## Clp protease (PA14_36350) in Pseudomonas aeruginosa [A0A0H2ZAV1]

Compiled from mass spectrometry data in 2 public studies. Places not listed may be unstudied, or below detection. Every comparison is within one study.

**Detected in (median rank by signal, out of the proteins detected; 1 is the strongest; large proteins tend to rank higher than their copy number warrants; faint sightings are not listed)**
- cultured cells | no. 3000 of 4400 (1 study)

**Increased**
- 10 h vs 1 h of growth, in Pseudomonas aeruginosa PA14 liquid cultures: 2.6x (n=4)

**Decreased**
- nutrient-replete growth vs 48 h nitrogen starvation, in Pseudomonas aeruginosa UCBPP-PA14 cells in MOPS minimal medium: 12x (n=4)